**prtfdc1 (Hypoxanthine phosphoribosyltransferase) in Danio rerio [Q6IQG6]**

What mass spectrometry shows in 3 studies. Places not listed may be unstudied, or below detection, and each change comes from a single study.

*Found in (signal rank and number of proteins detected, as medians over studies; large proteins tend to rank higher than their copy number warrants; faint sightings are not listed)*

larva	no. 3800 of 6000 (1 study)
larval trunk	no. 4300 of 6800 (1 study)
embryo	no. 5100 of 7700 (1 study)